ARHGAP12, Rho GTPase activating protein 12 in Sus scrofa

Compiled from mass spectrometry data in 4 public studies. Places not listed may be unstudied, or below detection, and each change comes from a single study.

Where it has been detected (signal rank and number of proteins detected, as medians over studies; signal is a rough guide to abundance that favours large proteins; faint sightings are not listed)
  stomach fundus | rank 1600 of 2400 (1 study)
  distal colon | rank 2000 of 3200 (1 study)
  pancreatic ductal organoids | rank 4200 of 8300 (1 study)
  anterior pituitary cells | rank 3900 of 6400 (1 study)
  pancreas | rank 4100 of 6900 (1 study)

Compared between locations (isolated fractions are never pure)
  jejunum vs proximal colon, in gastrointestinal mucus of adult pig: 1.3-fold lower (n=3)